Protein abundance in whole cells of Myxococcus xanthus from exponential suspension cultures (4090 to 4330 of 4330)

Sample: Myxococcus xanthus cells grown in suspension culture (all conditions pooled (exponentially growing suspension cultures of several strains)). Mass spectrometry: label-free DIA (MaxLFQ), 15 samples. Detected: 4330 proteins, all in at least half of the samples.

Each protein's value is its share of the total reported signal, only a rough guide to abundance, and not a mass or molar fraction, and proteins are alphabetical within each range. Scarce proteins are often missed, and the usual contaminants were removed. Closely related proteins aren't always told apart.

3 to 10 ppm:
alsS – Acetolactate synthase [Q1D8G9]
csgA – CsgA protein [Q1DCS2]
FdhD – Protein FdhD homolog [Q1CVQ3]
mbhA – Myxobacterial hemagglutinin [Q1CWP9]
MXAN_0014 – Methyltransferase small domain-containing protein [Q1DGC6]
MXAN_0015 – HipA-like C-terminal domain-containing protein [Q1DGC5]
MXAN_0044 – Uncharacterized protein [Q1DG96]
MXAN_0051 – Uncharacterized protein [Q1DG89]
MXAN_0062 – Cupin type-2 domain-containing protein [Q1DG78]
MXAN_0125 – Uncharacterized protein [Q1DG15]
MXAN_0178 – Rhodanese-like domain protein [Q1DFW2]
MXAN_0222 – Oxidoreductase, zinc-binding dehydrogenase family [Q1DFR9]
MXAN_0249 – Putative ABC transporter, permease protein [Q1DFP3]
MXAN_0327 – Collagen triple helix repeat protein [Q1DFH1]
MXAN_0399 – Histidine kinase [Q1DFA3]
MXAN_0414 – Ser/Thr protein phosphatase family protein [Q1DF88]
MXAN_0537 – Putative cardiolipin synthase [Q1DEW7]
MXAN_0601 – DUSAM domain-containing protein [Q1DEQ4]
MXAN_0634 – Wire protein [Q1DEM1]
MXAN_0653 – Peptidase, S8A (Subtilisin) subfamily [Q1DEK2]
MXAN_0735 – Uncharacterized protein [Q1DEC2]
MXAN_0739 – Uncharacterized protein [Q1DEB8]
MXAN_0787 – Helicase, DEAD/DEAH family [Q1DE73]
MXAN_0809 – Uncharacterized protein [Q1DE51]
MXAN_0891 – Putative esterase [Q1DDX1]
MXAN_1042 – Glycosyl transferase, group 1 family protein [Q1DDH0]
MXAN_1143 – Putative oxygen-independent coproporphyrinogen III oxidase [Q1DD70]
MXAN_1173 – ErfK/YbiS/YcfS/YnhG family protein [Q1DD40]
MXAN_1184 – Amine oxidase domain-containing protein [Q1DD30]
MXAN_1242 – Uncharacterized protein [Q1DCX2]
MXAN_1287 – Conserved domain protein [Q1DCS9]
MXAN_1322 – Transposase, IS30 family [Q1CZZ3]
MXAN_1348 – Methyltransferase domain-containing protein [Q1DCL8]
MXAN_1373 – Histone deacetylase family protein [Q1DCJ3]
MXAN_1382 – Hydrolase, TatD family [Q1DCI4]
MXAN_1586 – Pseudouridine synthase [Q1DBY5]
MXAN_1608 – Uncharacterized protein [Q1DBW3]
MXAN_1614 – TldD/PmbA family protein [Q1DBV7]
MXAN_1724 – Putative lipoprotein [Q1DBJ8]
MXAN_1727 – Transcriptional regulator, TetR family [Q1DBJ5]
MXAN_1742 – Fatty acid desaturase family protein [Q1DBI1]
MXAN_1748 – Acetyltransferase, GNAT family [Q1DBH5]
MXAN_1793 – Phosphotransferase [Q1DBD2]
MXAN_1898 – Uncharacterized protein [Q1DB30]
MXAN_1967 – Putative peptidase, S8 (Subtilisin) family [Q1DAX1]
MXAN_2089 – Tetratricopeptide repeat protein [Q1DAK5]
MXAN_2100 – Uncharacterized protein [Q1DAJ5]
MXAN_2143 – Methyltransferase domain-containing protein [Q1DAF7]
MXAN_2297 – Kinetoplast-associated protein [Q1DA05]
MXAN_2307 – LysM domain protein [Q1D9Z6]
MXAN_2323 – Outer membrane protein, OMP85 family [Q1D9Y0]
MXAN_2395 – RNA polymerase sigma-70 factor, ECF subfamily [Q1D9Q8]
MXAN_2469 – Uncharacterized protein [Q1D9I4]
MXAN_2554 – Oxidoreductase, short chain dehydrogenase/reductase family [Q1D9A0]
MXAN_2744 – CvpA family protein [Q1D8R2]
MXAN_2842 – Transcriptional regulator, LysR family [Q1D8H0]
MXAN_2853 – Putative lantibiotic ABC transporter, permease/ATP-binding protein [Q1D8F9]
MXAN_2862 – HEAT repeat domain-containing protein [Q1D8F0]
MXAN_2864 – Uncharacterized protein [Q1D8E8]
MXAN_2876 – Uncharacterized protein [Q1D8D6]
MXAN_2887 – Uncharacterized protein [Q1D8C5]
MXAN_2900 – FtsH ternary system domain-containing protein [Q1D8B2]
MXAN_2902 – Sigma-54 dependent transcriptional regulator, Fis family [Q1D8B0]
MXAN_2908 – Putative lipoprotein [Q1D8A4]
MXAN_3353 – Conserved domain protein [Q1D723]
MXAN_3371 – Outer membrane beta-barrel domain-containing protein [Q1D705]
MXAN_3380 – Hydrolase, alpha/beta fold family [Q1D6Z6]
MXAN_3418 – Sigma-54 dependent DNA-binding response regulator [Q1D6V8]
MXAN_3577 – Metallophosphoesterase [Q1D6F6]
MXAN_3589 – Putative uracil-DNA glycosylase, family 4 [Q1D6E4]
MXAN_3645 – 2,3-dihydroxybenzoate-AMP ligase [Q1D691]
MXAN_3686 – RNA polymerase sigma-70 factor, ECF subfamily [Q1D650]
MXAN_3770 – YprB ribonuclease H-like domain-containing protein [Q1D5X1]
MXAN_3815 – Transporter, major facilitator family [Q1D5S6]
MXAN_3917 – Glutamate synthase, large subunit [Q1D5H6]
MXAN_4032 – SCP domain-containing protein [Q1D562]
MXAN_4079 – Non-ribosomal peptide synthetase [Q1D516]
MXAN_4098 – Uncharacterized protein [Q1D4Z7]
MXAN_4110 – Transcriptional regulator, LysR family [Q1D4Y5]
MXAN_4133 – DUF1015 domain-containing protein [Q1D4W5]
MXAN_4200 – Putative macrolide-specific efflux protein MacA [Q1D4P8]
MXAN_4339 – Sigma-54 dependent trancsriptional regulator, Fis family [Q1D4B1]
MXAN_4354 – OsmC-like protein [Q1D496]
MXAN_4371 – Serine/threonine kinase family protein [Q1D479]
MXAN_4407 – Conserved domain protein [Q1D444]
MXAN_4430 – Uncharacterized protein [Q1D422]
MXAN_4449 – Cell wall peptidase, M23 family [Q1D403]
MXAN_4453 – Uncharacterized protein [Q1D3Z9]
MXAN_4471 – Transcriptional regulator, TetR family [Q1D3Y1]
MXAN_4539 – Helicase HerA central domain-containing protein [Q1D3R6]
MXAN_4563 – Peptidase M50 domain-containing protein [Q1D3P2]
MXAN_4587 – SbsA Ig-like domain-containing protein [Q1D3L8]
MXAN_4975 – Response regulator [Q1D2J2]
MXAN_5033 – Uncharacterized protein [Q1D2D5]
MXAN_5034 – Histidine kinase [Q1D2D4]
MXAN_5037 – Uncharacterized protein [Q1D2D1]
MXAN_5041 – Sigma-54 dependent transcriptional regulator, Fis family [Q1D2C7]
MXAN_5177 – Uncharacterized protein [Q1D1Z3]
MXAN_5200 – HEAT repeat domain-containing protein [Q1D1X0]
MXAN_5242 – Uncharacterized protein [Q1D1S9]
MXAN_5308 – Putative lipoprotein [Q1D1L4]
MXAN_5378 – Putative sugar ABC transporter, permease protein/periplasmic sugar-binding protein [Q1D1E5]
MXAN_5421 – Putative guanine deaminase [Q1D1A5]
MXAN_5494 – Conserved domain protein [Q1D136]
MXAN_5506 – RNA polymerase sigma-70 factor, ECF subfamily [Q1D124]
MXAN_5552 – Oxidoreductase, Gfo/Idh/MocA family [Q1D0Y2]
MXAN_5625 – Putative membrane protein [Q1D0Q9]
MXAN_5678 – GDYXXLXY domain-containing protein [Q1D0K7]
MXAN_5704 – Histidine kinase [Q1D0I1]
MXAN_5797 – PBS lyase HEAT repeat-like domain protein [Q1D089]
MXAN_6009 – Serine/threonine protein kinase [Q1CZM9]
MXAN_6149 – DNA-binding response regulator, LuxR family [Q1CZ93]
MXAN_6180 – Lipoprotein [Q1CZ62]
MXAN_6251 – Transcriptional regulator, TetR family [Q1CYZ3]
MXAN_6281 – Transcription regulator TrmB N-terminal domain-containing protein [Q1CYW5]
MXAN_6307 – Voltage-gated chloride channel [Q1CYU1]
MXAN_6326 – DNA-binding protein [Q1CYS2]
MXAN_6346 – Lipoprotein [Q1CYQ3]
MXAN_6355 – Uncharacterized protein [Q1CYP4]
MXAN_6423 – Putative membrane protein [Q1CYH6]
MXAN_6568 – Ferrichrome ABC transporter, permease protein [Q1CY33]
MXAN_6796 – DNA-binding protein [Q1CXG0]
MXAN_6821 – Uncharacterized protein [Q1CXD5]
MXAN_6919 – Ferredoxin reductase [Q1CX40]
MXAN_6927 – Putative SanA protein [Q1CX32]
MXAN_6939 – Uncharacterized protein [Q1CX20]
MXAN_7009 – Lipoprotein LpqB beta-propeller domain-containing protein [Q1CWV1]
MXAN_7010 – MoxR-vWA-beta-propeller ternary system domain-containing protein [Q1CWV0]
MXAN_7050 – SprT-like domain-containing protein [Q1CWR0]
MXAN_7067 – Putative NADH dehydrogenase/NAD(P)H nitroreductase MXAN_7067 [Q1CWP3]
MXAN_7080 – Methyltransferase type 12 domain-containing protein [Q1CWN0]
MXAN_7083 – Putative DNA-binding regulatory protein [Q1CWM7]
MXAN_7250 – Methyltransferase type 11 domain-containing protein [Q1CW60]
MXAN_7295 – Putative sugar ABC transporter, periplasmic sugar-binding protein [Q1CW15]
MXAN_7416 – Polysaccharide biosynthesis protein [Q1CVQ1]
MXAN_7418 – Uncharacterized protein [Q1CVP9]
phoR3 – Histidine kinase [Q1CYI5]
phrB – Deoxyribodipyrimidine photolyase [Q1D4W2]
pstA – Phosphate ABC transporter, permease protein PstA [Q1D321]
rlmN1 – Dual-specificity RNA methyltransferase RlmN 1 [Q1DCU1]

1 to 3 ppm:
cheA – Histidine kinase [Q1D353]
citZ – Citrate synthase [Q1DF95]
cysA – Sulfate/thiosulfate import ATP-binding protein CysA [Q1D2Z4]
cysC – Adenylyl-sulfate kinase [Q1D6P1]
menA – 1,4-dihydroxy-2-naphthoate octaprenyltransferase [Q1D6J9]
modC – Molybdate-transporting ATPase [Q1CXW3]
MXAN_0179 – Metallo-beta-lactamase family protein [Q1DFW1]
MXAN_0180 – Sigma-54 dependent transcriptional regulator, Fis family [Q1DFW0]
MXAN_0238 – DUF1990 domain-containing protein [Q1DFQ4]
MXAN_0396 – Putative serine/threonine protein kinase [Q1DFA6]
MXAN_0488 – Uncharacterized protein [Q1DF15]
MXAN_0565 – DUF2378 family protein [Q1DET9]
MXAN_0611 – Putative acetyltransferase [Q1DEP4]
MXAN_0623 – Conserved domain protein [Q1DEN2]
MXAN_0716 – Uncharacterized protein [Q1DED9]
MXAN_0881 – Putative lipoprotein [Q1DDY1]
MXAN_0907 – Sigma-54 dependent transcriptional regulator, Fis family [Q1DDV5]
MXAN_1029 – Glycosyl transferase, group 1 family protein [Q1DDI3]
MXAN_1134 – Adenylate/guanylate cyclase domain protein [Q1DD79]
MXAN_1146 – TadE-like domain-containing protein [Q1DD67]
MXAN_1269 – Patatin-like phospholipase family protein [Q1DCU7]
MXAN_1282 – Putative 3-isopropylmalate dehydratase, large subunit [Q1DCT4]
MXAN_1314 – Com family DNA-binding transcriptional regulator [Q1DCQ2]
MXAN_1374 – VWFA domain-containing protein [Q1DCJ2]
MXAN_1648 – DUF2652 domain-containing protein [Q1DBS3]
MXAN_1700 – Lipoprotein, puative [Q1DBM2]
MXAN_1934 – Putative membrane protein [Q1DAZ6]
MXAN_1950 – ATP-dependent DNA helicase, RecQ family [Q1DAY5]
MXAN_1970 – Transcriptional regulator, ArsR family [Q1DAW8]
MXAN_2019 – Putative oligopeptide ABC transporter, permease protein [Q1DAS5]
MXAN_2127 – Peptidase, M12A (Astacin) subfamily [Q1DAH2]
MXAN_2155 – Uncharacterized protein [Q1DAE5]
MXAN_2159 – Sigma-54 dependent transcriptional regulator, Fis family [Q1DAE1]
MXAN_2303 – Uncharacterized protein [Q1DA00]
MXAN_2691 – Peptidase MA-like domain-containing protein [Q1D8W5]
MXAN_2894 – KAP NTPase domain-containing protein [Q1D8B8]
MXAN_2918 – Putative membrane protein [Q1D894]
MXAN_3044 – TonB domain protein [Q1D7X0]
MXAN_3374 – Tetratricopeptide repeat protein [Q1D702]
MXAN_3413 – Uncharacterized protein [Q1D6W3]
MXAN_3419 – Histidine kinase [Q1D6V7]
MXAN_3628 – Non-ribosomal peptide biosynthesis thioesterase [Q1D6A8]
MXAN_3673 – Uncharacterized protein [Q1D663]
MXAN_3715 – Uncharacterized protein [Q1D622]
MXAN_3848 – Sodium/hydrogen exchanger family protein [Q1D5P3]
MXAN_3928 – Radical SAM domain protein [Q1D5G5]
MXAN_3952 – Sigma-54 dependent transcriptional regulator, Fis family [Q1D5E1]
MXAN_4162 – Uncharacterized protein [Q1D4T6]
MXAN_4382 – Uncharacterized protein [Q1D468]
MXAN_4414 – Non-ribosomal peptide synthase [Q1D438]
MXAN_4489 – Uncharacterized protein [Q1D3W5]
MXAN_4781 – DUF1634 domain-containing protein [Q1D330]
MXAN_5128 – Transcriptional regulator, LysR family [Q1D241]
MXAN_5305 – Transcriptional regulator, LuxR family [Q1D1L7]
MXAN_5356 – Transcriptional regulator, TetR family [Q1D1G7]
MXAN_5791 – Response regulator/GGDEF domain protein [Q1D095]
MXAN_5894 – Transcriptional regulator, LysR family [Q1CZZ2]
MXAN_5971 – DNA gyrase, B subunit, truncated [Q1CZR7]
MXAN_5995 – DNA-binding reponse regulator [Q1CZP3]
MXAN_6001 – ABC transporter permease [Q1CZN7]
MXAN_6110 – MobA-like NTP transferase domain-containing protein [Q1CZC8]
MXAN_6166 – Pyridoxal phosphate-dependent enzyme [Q1CZ76]
MXAN_6175 – Putative lipoprotein MlpB [Q1CZ67]
MXAN_6218 – Lipoprotein [Q1CZ24]
MXAN_6241 – Conserved domain protein [Q1CZ03]
MXAN_6269 – PBS lyase HEAT-like repeat protein [Q1CYX5]
MXAN_6455 – Microcin J25-processing protein McjB C-terminal domain-containing protein [Q1CYE5]
MXAN_6512 – Uncharacterized protein [Q1CY88]
MXAN_6548 – Conserved domain protein [Q1CY53]
MXAN_6629 – Prenyltransferase, UbiA family [Q1CXX6]
MXAN_6635 – Monooxygenase, FAD-binding [Q1CXX1]
MXAN_6754 – Chaperonin (HSP60) family protein [Q1CXK2]
MXAN_7001 – Response regulator [Q1CWV9]
MXAN_7215 – DUF4384 domain-containing protein [Q1CW95]
MXAN_7249 – SNF2 domain/helicase domain protein [Q1CW61]
MXAN_7287 – Gingipain domain-containing protein [Q1CW23]
MXAN_7298 – Cytochrome P450 family protein [Q1CW12]
MXAN_7444 – Response regulator/sensory box histidine kinase [Q1CVM4]
pgsA – CDP-diacylglycerol--glycerol-3-phosphate 3-phosphatidyltransferase [Q1D3I1]
ppsA – Phosphoenolpyruvate synthase [Q1CXF6]
rimI – Ribosomal-protein-alanine acetyltransferase [Q1D780]
thiS – Thiamine biosynthesis protein ThiS [Q1D7A5]

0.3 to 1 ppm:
MXAN_0595 – Putative lipoprotein [Q1DER0]
MXAN_0887 – Transcriptional regulator, TetR family [Q1DDX5]
MXAN_0989 – Cation efflux system protein CusB [Q1DDM3]
MXAN_1593 – DUF559 domain-containing protein [Q1DBX8]
MXAN_2467 – RDD domain protein [Q1D9I6]
MXAN_2473 – PPase family protein [Q1D9I0]
MXAN_2579 – Metallophosphoesterase/PKD domain protein [Q1D975]
MXAN_2922 – Bacterial sugar transferase [Q1D890]
MXAN_3271 – Putative lipoprotein [Q1D7A3]
MXAN_3415 – Copper-translocating P-type ATPase [Q1D6W1]
MXAN_3603 – PD-(D/E)XK motif protein [Q1D6D2]
MXAN_3886 – N-acetylmuramoyl-L-alanine amidase domain protein [Q1D5K7]
MXAN_5454 – Peptidase, M36 (Fungalysin) family [Q1D176]
MXAN_5576 – Conserved domain protein [Q1D0V8]
MXAN_6279 – DUF4476 domain-containing protein [Q1CYW7]
MXAN_6522 – MgtC family protein [Q1CY78]
MXAN_7514 – Vitellogenin domain-containing protein [Q1CVF6]

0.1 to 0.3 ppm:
MXAN_1306 – Beta-ketoacyl synthase N-terminal domain-containing protein [Q1DCR0]
MXAN_6478 – Uncharacterized protein [Q1CYC3]